**Danio rerio TBC1 domain family member 8B (tbc1d8b) [A0A8M2BCH4]**

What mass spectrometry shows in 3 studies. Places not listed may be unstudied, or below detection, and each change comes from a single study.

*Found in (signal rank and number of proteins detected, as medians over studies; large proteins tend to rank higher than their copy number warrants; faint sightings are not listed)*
- embryo	no. 2200 of 3800 (1 study)
- PAC2 cells	no. 3100 of 6400 (1 study)
- liver	no. 3600 of 5200 (1 study)